# Cecal lipids of germ-free mice colonized with healthy human stool versus germ-free mice, negative-ion mode

Germ-free mice were colonized with stool from a healthy human donor, and their cecal contents were collected 30 days later. These were compared with cecal contents from mice kept germ-free. Lipids were profiled by reversed-phase liquid chromatography–mass spectrometry in negative-ion mode.

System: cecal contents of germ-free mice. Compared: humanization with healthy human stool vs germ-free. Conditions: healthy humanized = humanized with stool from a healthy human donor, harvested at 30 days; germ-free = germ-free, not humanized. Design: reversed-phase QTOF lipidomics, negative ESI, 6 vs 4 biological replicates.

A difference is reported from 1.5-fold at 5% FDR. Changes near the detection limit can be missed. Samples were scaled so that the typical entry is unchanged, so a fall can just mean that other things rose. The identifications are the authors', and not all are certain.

Of 69 compounds tested, 2 were higher and none lower in “healthy humanized” than in “germ-free”.

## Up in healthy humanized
* FA 20:3 | 6.6×, 6/6 agree, q=0.001
* PE 34:1 | 6×, 6/6 agree, q=0.002

Two lipids are higher after colonization: the free fatty acid FA 20:3 and the phospholipid PE 34:1. Phosphatidylethanolamine is a major membrane lipid of many gut bacteria. All colonized mice received stool from a single donor.